## Mannitol-specific phosphotransferase enzyme IIA component (SAUSA300_2106) in Staphylococcus aureus

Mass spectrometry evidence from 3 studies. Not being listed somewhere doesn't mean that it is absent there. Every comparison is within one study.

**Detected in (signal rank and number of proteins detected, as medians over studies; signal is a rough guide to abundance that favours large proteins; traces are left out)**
  cultured cells  rank 1100 of 1900 (1 study)

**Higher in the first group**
  6 h vs 3 h of growth, in cells of Staphylococcus aureus USA300 LAC grown in TSB: 1.6x (n=4)
  cefazolin (16 µg/mL) vs untreated, in Staphylococcus aureus USA300 JE2 cultures in BHI broth: 6x (n=3)

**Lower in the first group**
  6 µM L15 (5 h) vs DMSO, in Staphylococcus aureus USA300 Lac (JE2) cells: 5.9x (n=4)